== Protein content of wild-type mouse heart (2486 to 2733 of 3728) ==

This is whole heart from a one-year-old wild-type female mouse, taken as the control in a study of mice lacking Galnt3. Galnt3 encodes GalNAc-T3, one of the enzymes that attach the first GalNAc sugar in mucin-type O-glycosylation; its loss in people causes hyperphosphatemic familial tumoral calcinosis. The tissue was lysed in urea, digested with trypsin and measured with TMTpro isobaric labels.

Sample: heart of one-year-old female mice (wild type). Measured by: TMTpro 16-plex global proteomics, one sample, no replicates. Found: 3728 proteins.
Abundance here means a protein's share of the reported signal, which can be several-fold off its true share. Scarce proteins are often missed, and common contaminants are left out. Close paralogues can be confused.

{"Gene name": "Rprd1b", "Accession": "Q9CSU0", "Amount (ppm)": 19}
{"Gene name": "Apbb1ip", "Accession": "Q8R5A3", "Amount (ppm)": 19}
{"Gene name": "Akap1", "Accession": "O08715", "Amount (ppm)": 19}
{"Gene name": "Dennd10", "Accession": "Q9D8N2", "Amount (ppm)": 19}
{"Gene name": "Fkbp5", "Accession": "Q64378", "Amount (ppm)": 19}
{"Gene name": "Trappc2l", "Accession": "Q9JME7", "Amount (ppm)": 19}
{"Gene name": "Kcna2", "Accession": "P63141", "Amount (ppm)": 19}
{"Gene name": "Trappc10", "Accession": "Q3TLI0", "Amount (ppm)": 19}
{"Gene name": "Edc4", "Accession": "Q3UJB9", "Amount (ppm)": 19}
{"Gene name": "Srm", "Accession": "Q64674", "Amount (ppm)": 19}
{"Gene name": "Nutf2", "Accession": "P61971", "Amount (ppm)": 19}
{"Gene name": "Nags", "Accession": "Q8R4H7", "Amount (ppm)": 19}
{"Gene name": "Tmem135", "Accession": "Q9CYV5", "Amount (ppm)": 18}
{"Gene name": "Emc2", "Accession": "Q9CRD2", "Amount (ppm)": 18}
{"Gene name": "Ccar1", "Accession": "Q8CH18", "Amount (ppm)": 18}
{"Gene name": "Mtif2", "Accession": "Q91YJ5", "Amount (ppm)": 18}
{"Gene name": "Smarca5", "Accession": "Q91ZW3", "Amount (ppm)": 18}
{"Gene name": "Itga8", "Accession": "A2ARA8", "Amount (ppm)": 18}
{"Gene name": "Fig4", "Accession": "Q91WF7", "Amount (ppm)": 18}
{"Gene name": "Stx16", "Accession": "Q8BVI5", "Amount (ppm)": 18}
{"Gene name": "Nars2", "Accession": "Q8BGV0", "Amount (ppm)": 18}
{"Gene name": "Prrc2c", "Accession": "Q3TLH4", "Amount (ppm)": 18}
{"Gene name": "Nat2", "Accession": "P50295", "Amount (ppm)": 18}
{"Gene name": "Psmb9", "Accession": "P28076", "Amount (ppm)": 18}
{"Gene name": "Casp1", "Accession": "P29452", "Amount (ppm)": 18}
{"Gene name": "Trim33", "Accession": "Q99PP7", "Amount (ppm)": 18}
{"Gene name": "Mrpl13", "Accession": "Q9D1P0", "Amount (ppm)": 18}
{"Gene name": "Ago2", "Accession": "Q8CJG0", "Amount (ppm)": 18}
{"Gene name": "Mrpl28", "Accession": "Q9D1B9", "Amount (ppm)": 18}
{"Gene name": "Kcmf1", "Accession": "Q80UY2", "Amount (ppm)": 18}
{"Gene name": "Nt5dc3", "Accession": "Q3UHB1", "Amount (ppm)": 18}
{"Gene name": "Sin3a", "Accession": "Q60520", "Amount (ppm)": 18}
{"Gene name": "Gria3", "Accession": "Q9Z2W9", "Amount (ppm)": 18}
{"Gene name": "Tars2", "Accession": "Q3UQ84", "Amount (ppm)": 18}
{"Gene name": "Tmlhe", "Accession": "Q91ZE0", "Amount (ppm)": 18}
{"Gene name": "Prxl2b", "Accession": "Q9DB60", "Amount (ppm)": 18}
{"Gene name": "Lpcat3", "Accession": "Q91V01", "Amount (ppm)": 18}
{"Gene name": "Rars2", "Accession": "Q3U186", "Amount (ppm)": 18}
{"Gene name": "Ifi30", "Accession": "Q9ESY9", "Amount (ppm)": 18}
{"Gene name": "Fsd1l", "Accession": "Q8BYN5", "Amount (ppm)": 18}
{"Gene name": "Sap18", "Accession": "O55128", "Amount (ppm)": 18}
{"Gene name": "Ube4a", "Accession": "E9Q735", "Amount (ppm)": 18}
{"Gene name": "Gnai3", "Accession": "Q9DC51", "Amount (ppm)": 18}
{"Gene name": "Eif2b5", "Accession": "Q8CHW4", "Amount (ppm)": 18}
{"Gene name": "Prkaa1", "Accession": "Q5EG47", "Amount (ppm)": 18}
{"Gene name": "Vamp8", "Accession": "O70404", "Amount (ppm)": 18}
{"Gene name": "Aspa", "Accession": "Q8R3P0", "Amount (ppm)": 18}
{"Gene name": "Hdac6", "Accession": "Q9Z2V5", "Amount (ppm)": 18}
{"Gene name": "Elp1", "Accession": "Q7TT37", "Amount (ppm)": 18}
{"Gene name": "Prkab1", "Accession": "Q9R078", "Amount (ppm)": 18}
{"Gene name": "Gnpat", "Accession": "P98192", "Amount (ppm)": 18}
{"Gene name": "Atg3", "Accession": "Q9CPX6", "Amount (ppm)": 18}
{"Gene name": "Clns1a", "Accession": "Q61189", "Amount (ppm)": 18}
{"Gene name": "Aldh3b1", "Accession": "Q80VQ0", "Amount (ppm)": 18}
{"Gene name": "Sart3", "Accession": "Q9JLI8", "Amount (ppm)": 18}
{"Gene name": "Eloc", "Accession": "P83940", "Amount (ppm)": 18}
{"Gene name": "Ctbp2", "Accession": "P56546", "Amount (ppm)": 18}
{"Gene name": "Ces1e", "Accession": "Q64176", "Amount (ppm)": 18}
{"Gene name": "Vps4b", "Accession": "P46467", "Amount (ppm)": 18}
{"Gene name": "Erc2", "Accession": "Q6PH08", "Amount (ppm)": 18}
{"Gene name": "Mpv17", "Accession": "P19258", "Amount (ppm)": 18}
{"Gene name": "Colgalt1", "Accession": "Q8K297", "Amount (ppm)": 18}
{"Gene name": "Jpt1", "Accession": "P97825", "Amount (ppm)": 18}
{"Gene name": "Sf3a2", "Accession": "Q62203", "Amount (ppm)": 18}
{"Gene name": "Ncf4", "Accession": "P97369", "Amount (ppm)": 18}
{"Gene name": "Gvin1", "Accession": "Q80SU7", "Amount (ppm)": 18}
{"Gene name": "Itga5", "Accession": "P11688", "Amount (ppm)": 18}
{"Gene name": "Tbc1d24", "Accession": "Q3UUG6", "Amount (ppm)": 17}
{"Gene name": "Asap1", "Accession": "Q9QWY8", "Amount (ppm)": 17}
{"Gene name": "Lyrm4", "Accession": "Q8K215", "Amount (ppm)": 17}
{"Gene name": "Met", "Accession": "P16056", "Amount (ppm)": 17}
{"Gene name": "Rpe", "Accession": "Q8VEE0", "Amount (ppm)": 17}
{"Gene name": "Uaca", "Accession": "Q8CGB3", "Amount (ppm)": 17}
{"Gene name": "Hnmt", "Accession": "Q91VF2", "Amount (ppm)": 17}
{"Gene name": "Chmp3", "Accession": "Q9CQ10", "Amount (ppm)": 17}
{"Gene name": "Babam1", "Accession": "Q3UI43", "Amount (ppm)": 17}
{"Gene name": "Cdk2", "Accession": "P97377", "Amount (ppm)": 17}
{"Gene name": "Adck1", "Accession": "Q9D0L4", "Amount (ppm)": 17}
{"Gene name": "Rai14", "Accession": "Q9EP71", "Amount (ppm)": 17}
{"Gene name": "Fhl3", "Accession": "Q9R059", "Amount (ppm)": 17}
{"Gene name": "Enah", "Accession": "Q03173", "Amount (ppm)": 17}
{"Gene name": "Abcf3", "Accession": "Q8K268", "Amount (ppm)": 17}
{"Gene name": "Ano6", "Accession": "Q6P9J9", "Amount (ppm)": 17}
{"Gene name": "Stag2", "Accession": "O35638", "Amount (ppm)": 17}
{"Gene name": "Slc25a51", "Accession": "Q5HZI9", "Amount (ppm)": 17}
{"Gene name": "Sacs", "Accession": "Q9JLC8", "Amount (ppm)": 17}
{"Gene name": "Mrpl1", "Accession": "Q99N96", "Amount (ppm)": 17}
{"Gene name": "Fkbp15", "Accession": "Q6P9Q6", "Amount (ppm)": 17}
{"Gene name": "Nt5e", "Accession": "Q61503", "Amount (ppm)": 17}
{"Gene name": "Abcc4", "Accession": "E9Q236", "Amount (ppm)": 17}
{"Gene name": "Pgrmc2", "Accession": "Q80UU9", "Amount (ppm)": 17}
{"Gene name": "Ggh", "Accession": "Q9Z0L8", "Amount (ppm)": 17}
{"Gene name": "Qki", "Accession": "Q9QYS9", "Amount (ppm)": 17}
{"Gene name": "Dhrs7", "Accession": "Q9CXR1", "Amount (ppm)": 17}
{"Gene name": "Ift88", "Accession": "Q61371", "Amount (ppm)": 17}
{"Gene name": "Q9CWU4", "Accession": "Q9CWU4", "Amount (ppm)": 17}
{"Gene name": "Mrpl50", "Accession": "Q8VDT9", "Amount (ppm)": 17}
{"Gene name": "Gigyf2", "Accession": "Q6Y7W8", "Amount (ppm)": 17}
{"Gene name": "Magt1", "Accession": "Q9CQY5", "Amount (ppm)": 17}
{"Gene name": "Prpsap1", "Accession": "Q9D0M1", "Amount (ppm)": 17}
{"Gene name": "Bcr", "Accession": "Q6PAJ1", "Amount (ppm)": 17}
{"Gene name": "Ppp1r21", "Accession": "Q3TDD9", "Amount (ppm)": 17}
{"Gene name": "Ppm1b", "Accession": "P36993", "Amount (ppm)": 17}
{"Gene name": "Serac1", "Accession": "Q3U213", "Amount (ppm)": 17}
{"Gene name": "Tbc1d4", "Accession": "Q8BYJ6", "Amount (ppm)": 17}
{"Gene name": "P01800", "Accession": "P01800", "Amount (ppm)": 17}
{"Gene name": "Thnsl1", "Accession": "Q8BH55", "Amount (ppm)": 17}
{"Gene name": "Nup210", "Accession": "Q9QY81", "Amount (ppm)": 17}
{"Gene name": "Smpdl3a", "Accession": "P70158", "Amount (ppm)": 17}
{"Gene name": "Coro2a", "Accession": "Q8C0P5", "Amount (ppm)": 17}
{"Gene name": "Fbxo22", "Accession": "Q78JE5", "Amount (ppm)": 17}
{"Gene name": "Caskin1", "Accession": "Q6P9K8", "Amount (ppm)": 17}
{"Gene name": "Hbs1l", "Accession": "Q69ZS7", "Amount (ppm)": 17}
{"Gene name": "Pdcd10", "Accession": "Q8VE70", "Amount (ppm)": 17}
{"Gene name": "Ces2c", "Accession": "Q91WG0", "Amount (ppm)": 17}
{"Gene name": "Dtymk", "Accession": "P97930", "Amount (ppm)": 17}
{"Gene name": "Bles03", "Accession": "Q8VD62", "Amount (ppm)": 17}
{"Gene name": "Pigk", "Accession": "Q9CXY9", "Amount (ppm)": 16}
{"Gene name": "Ankle2", "Accession": "Q6P1H6", "Amount (ppm)": 16}
{"Gene name": "Pkn2", "Accession": "Q8BWW9", "Amount (ppm)": 16}
{"Gene name": "Ppp1r2", "Accession": "Q9DCL8", "Amount (ppm)": 16}
{"Gene name": "Cox15", "Accession": "Q8BJ03", "Amount (ppm)": 16}
{"Gene name": "Nudt7", "Accession": "Q99P30", "Amount (ppm)": 16}
{"Gene name": "Ccdc88a", "Accession": "Q5SNZ0", "Amount (ppm)": 16}
{"Gene name": "Myo7b", "Accession": "Q99MZ6", "Amount (ppm)": 16}
{"Gene name": "Inf2", "Accession": "Q0GNC1", "Amount (ppm)": 16}
{"Gene name": "Tmbim6", "Accession": "Q9D2C7", "Amount (ppm)": 16}
{"Gene name": "Commd3", "Accession": "Q63829", "Amount (ppm)": 16}
{"Gene name": "U2af1", "Accession": "Q9D883", "Amount (ppm)": 16}
{"Gene name": "Nucb2", "Accession": "P81117", "Amount (ppm)": 16}
{"Gene name": "Pdcd4", "Accession": "Q61823", "Amount (ppm)": 16}
{"Gene name": "Ldlrap1", "Accession": "Q8C142", "Amount (ppm)": 16}
{"Gene name": "Prex1", "Accession": "Q69ZK0", "Amount (ppm)": 16}
{"Gene name": "Sec16a", "Accession": "E9QAT4", "Amount (ppm)": 16}
{"Gene name": "Cspg4", "Accession": "Q8VHY0", "Amount (ppm)": 16}
{"Gene name": "Agap3", "Accession": "Q8VHH5", "Amount (ppm)": 16}
{"Gene name": "Gtf2i", "Accession": "Q9ESZ8", "Amount (ppm)": 16}
{"Gene name": "Wdr18", "Accession": "Q4VBE8", "Amount (ppm)": 16}
{"Gene name": "Vps37c", "Accession": "Q8R105", "Amount (ppm)": 16}
{"Gene name": "Lmod2", "Accession": "Q3UHZ5", "Amount (ppm)": 16}
{"Gene name": "Sympk", "Accession": "Q80X82", "Amount (ppm)": 16}
{"Gene name": "Rabep1", "Accession": "O35551", "Amount (ppm)": 16}
{"Gene name": "Elac2", "Accession": "Q80Y81", "Amount (ppm)": 16}
{"Gene name": "Epn2", "Accession": "Q8CHU3", "Amount (ppm)": 16}
{"Gene name": "Icam2", "Accession": "P35330", "Amount (ppm)": 16}
{"Gene name": "Cbx5", "Accession": "Q61686", "Amount (ppm)": 16}
{"Gene name": "Ppfibp1", "Accession": "Q8C8U0", "Amount (ppm)": 16}
{"Gene name": "Tapbp", "Accession": "Q9R233", "Amount (ppm)": 16}
{"Gene name": "Trappc13", "Accession": "Q3TIR1", "Amount (ppm)": 16}
{"Gene name": "Ndufaf8", "Accession": "A2AMZ4", "Amount (ppm)": 16}
{"Gene name": "Bcap29", "Accession": "Q61334", "Amount (ppm)": 16}
{"Gene name": "Acot11", "Accession": "Q8VHQ9", "Amount (ppm)": 16}
{"Gene name": "Numb", "Accession": "Q9QZS3", "Amount (ppm)": 16}
{"Gene name": "Vps18", "Accession": "Q8R307", "Amount (ppm)": 16}
{"Gene name": "Rap2a", "Accession": "Q80ZJ1", "Amount (ppm)": 16}
{"Gene name": "Rabggtb", "Accession": "P53612", "Amount (ppm)": 16}
{"Gene name": "Pnpla6", "Accession": "Q3TRM4", "Amount (ppm)": 16}
{"Gene name": "Mrps11", "Accession": "Q9DCA2", "Amount (ppm)": 16}
{"Gene name": "Akr1b8", "Accession": "P45377", "Amount (ppm)": 16}
{"Gene name": "Ppip5k1", "Accession": "A2ARP1", "Amount (ppm)": 16}
{"Gene name": "Itgam", "Accession": "P05555", "Amount (ppm)": 16}
{"Gene name": "Casp7", "Accession": "P97864", "Amount (ppm)": 16}
{"Gene name": "Tbc1d22a", "Accession": "Q8R5A6", "Amount (ppm)": 16}
{"Gene name": "Golga3", "Accession": "P55937", "Amount (ppm)": 16}
{"Gene name": "Dis3l2", "Accession": "Q8CI75", "Amount (ppm)": 16}
{"Gene name": "Arglu1", "Accession": "Q3UL36", "Amount (ppm)": 16}
{"Gene name": "Sppl2a", "Accession": "Q9JJF9", "Amount (ppm)": 16}
{"Gene name": "Qprt", "Accession": "Q91X91", "Amount (ppm)": 15}
{"Gene name": "Plxnb1", "Accession": "Q8CJH3", "Amount (ppm)": 15}
{"Gene name": "Prpf6", "Accession": "Q91YR7", "Amount (ppm)": 15}
{"Gene name": "Ttc7b", "Accession": "E9Q6P5", "Amount (ppm)": 15}
{"Gene name": "Dock6", "Accession": "Q8VDR9", "Amount (ppm)": 15}
{"Gene name": "Sparc", "Accession": "P07214", "Amount (ppm)": 15}
{"Gene name": "Ppp6r1", "Accession": "Q7TSI3", "Amount (ppm)": 15}
{"Gene name": "Nup98", "Accession": "Q6PFD9", "Amount (ppm)": 15}
{"Gene name": "Dhcr24", "Accession": "Q8VCH6", "Amount (ppm)": 15}
{"Gene name": "Smarca2", "Accession": "Q6DIC0", "Amount (ppm)": 15}
{"Gene name": "Chmp1a", "Accession": "Q921W0", "Amount (ppm)": 15}
{"Gene name": "Exoc7", "Accession": "O35250", "Amount (ppm)": 15}
{"Gene name": "Fam210a", "Accession": "Q8BGY7", "Amount (ppm)": 15}
{"Gene name": "Txnip", "Accession": "Q8BG60", "Amount (ppm)": 15}
{"Gene name": "Snrpa1", "Accession": "P57784", "Amount (ppm)": 15}
{"Gene name": "Nif3l1", "Accession": "Q9EQ80", "Amount (ppm)": 15}
{"Gene name": "Rab3gap2", "Accession": "Q8BMG7", "Amount (ppm)": 15}
{"Gene name": "Mpdu1", "Accession": "Q9R0Q9", "Amount (ppm)": 15}
{"Gene name": "Nudt12", "Accession": "Q9DCN1", "Amount (ppm)": 15}
{"Gene name": "Arl6", "Accession": "O88848", "Amount (ppm)": 15}
{"Gene name": "Urod", "Accession": "P70697", "Amount (ppm)": 15}
{"Gene name": "Polr2l", "Accession": "P62876", "Amount (ppm)": 15}
{"Gene name": "Cpm", "Accession": "Q80V42", "Amount (ppm)": 15}
{"Gene name": "Lrrc8a", "Accession": "Q80WG5", "Amount (ppm)": 15}
{"Gene name": "Chga", "Accession": "P26339", "Amount (ppm)": 15}
{"Gene name": "Nucks1", "Accession": "Q80XU3", "Amount (ppm)": 15}
{"Gene name": "Pds5a", "Accession": "Q6A026", "Amount (ppm)": 15}
{"Gene name": "Stx8", "Accession": "O88983", "Amount (ppm)": 15}
{"Gene name": "Ermp1", "Accession": "Q3UVK0", "Amount (ppm)": 15}
{"Gene name": "Myadm", "Accession": "O35682", "Amount (ppm)": 15}
{"Gene name": "Tgoln1", "Accession": "Q62313", "Amount (ppm)": 15}
{"Gene name": "Washc4", "Accession": "Q3UMB9", "Amount (ppm)": 15}
{"Gene name": "Tap2", "Accession": "P36371", "Amount (ppm)": 15}
{"Gene name": "Mtch1", "Accession": "Q791T5", "Amount (ppm)": 15}
{"Gene name": "Mrpl48", "Accession": "Q8JZS9", "Amount (ppm)": 15}
{"Gene name": "Sypl2", "Accession": "O89104", "Amount (ppm)": 15}
{"Gene name": "Sat2", "Accession": "Q6P8J2", "Amount (ppm)": 15}
{"Gene name": "Xrn1", "Accession": "P97789", "Amount (ppm)": 15}
{"Gene name": "Chmp7", "Accession": "Q8R1T1", "Amount (ppm)": 15}
{"Gene name": "Sec23b", "Accession": "Q9D662", "Amount (ppm)": 15}
{"Gene name": "Stam2", "Accession": "O88811", "Amount (ppm)": 15}
{"Gene name": "Nol3", "Accession": "Q9D1X0", "Amount (ppm)": 15}
{"Gene name": "Acss3", "Accession": "Q14DH7", "Amount (ppm)": 15}
{"Gene name": "Sec24a", "Accession": "Q3U2P1", "Amount (ppm)": 15}
{"Gene name": "Xirp1", "Accession": "O70373", "Amount (ppm)": 15}
{"Gene name": "Pitpnc1", "Accession": "Q8K4R4", "Amount (ppm)": 15}
{"Gene name": "Vps37b", "Accession": "Q8R0J7", "Amount (ppm)": 15}
{"Gene name": "Rnaset2a", "Accession": "C0HKG5", "Amount (ppm)": 15}
{"Gene name": "Rcn1", "Accession": "Q05186", "Amount (ppm)": 15}
{"Gene name": "Dctn3", "Accession": "Q9Z0Y1", "Amount (ppm)": 15}
{"Gene name": "Nudt21", "Accession": "Q9CQF3", "Amount (ppm)": 15}
{"Gene name": "Efl1", "Accession": "Q8C0D5", "Amount (ppm)": 15}
{"Gene name": "Hdac11", "Accession": "Q91WA3", "Amount (ppm)": 15}
{"Gene name": "Dennd3", "Accession": "A2RT67", "Amount (ppm)": 15}
{"Gene name": "Cpn1", "Accession": "Q9JJN5", "Amount (ppm)": 15}
{"Gene name": "Stat6", "Accession": "P52633", "Amount (ppm)": 15}
{"Gene name": "Eif2b4", "Accession": "Q61749", "Amount (ppm)": 15}
{"Gene name": "Akap8", "Accession": "Q9DBR0", "Amount (ppm)": 15}
{"Gene name": "Trnt1", "Accession": "Q8K1J6", "Amount (ppm)": 15}
{"Gene name": "Mars2", "Accession": "Q499X9", "Amount (ppm)": 15}
{"Gene name": "Bag5", "Accession": "Q8CI32", "Amount (ppm)": 15}
{"Gene name": "Pef1", "Accession": "Q8BFY6", "Amount (ppm)": 15}
{"Gene name": "Dlgap4", "Accession": "B1AZP2", "Amount (ppm)": 15}
{"Gene name": "Tmco1", "Accession": "Q921L3", "Amount (ppm)": 15}
{"Gene name": "Hpgd", "Accession": "Q8VCC1", "Amount (ppm)": 15}
{"Gene name": "Mboat7", "Accession": "Q8CHK3", "Amount (ppm)": 15}
{"Gene name": "Tmed9", "Accession": "Q99KF1", "Amount (ppm)": 15}
{"Gene name": "Aars2", "Accession": "Q14CH7", "Amount (ppm)": 15}
{"Gene name": "Glyr1", "Accession": "Q922P9", "Amount (ppm)": 15}
{"Gene name": "Ndel1", "Accession": "Q9ERR1", "Amount (ppm)": 15}
{"Gene name": "Lsm8", "Accession": "Q6ZWM4", "Amount (ppm)": 14}
{"Gene name": "Sec11a", "Accession": "Q9R0P6", "Amount (ppm)": 14}
{"Gene name": "Nagk", "Accession": "Q9QZ08", "Amount (ppm)": 14}
{"Gene name": "Msrb3", "Accession": "Q8BU85", "Amount (ppm)": 14}
{"Gene name": "Hars2", "Accession": "Q99KK9", "Amount (ppm)": 14}
{"Gene name": "Gtf2f2", "Accession": "Q8R0A0", "Amount (ppm)": 14}
{"Gene name": "Fmnl2", "Accession": "A2APV2", "Amount (ppm)": 14}
{"Gene name": "Pex14", "Accession": "Q9R0A0", "Amount (ppm)": 14}
{"Gene name": "Eif4g3", "Accession": "Q80XI3", "Amount (ppm)": 14}
{"Gene name": "Zpr1", "Accession": "Q62384", "Amount (ppm)": 14}
{"Gene name": "Igkv6-17", "Accession": "P01633", "Amount (ppm)": 14}